Lymphocyte cytosolic protein 2 (Lcp2) in Rattus norvegicus [A0A8J8YIH6]

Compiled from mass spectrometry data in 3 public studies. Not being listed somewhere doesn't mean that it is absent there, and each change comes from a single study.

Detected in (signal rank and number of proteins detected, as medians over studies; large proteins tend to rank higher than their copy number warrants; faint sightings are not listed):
- thymus	no. 1600 of 3800 (1 study)
- NR8383 cells	no. 2800 of 6000 (1 study)

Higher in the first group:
- NHE6 knockout vs wild type — hippocampus of young (1.5-month-old) male rats — 1.8-fold (n=7)
- NHE6 knockout vs wild type — hippocampus of 8.5-month-old male rats — 1.6-fold (n=7)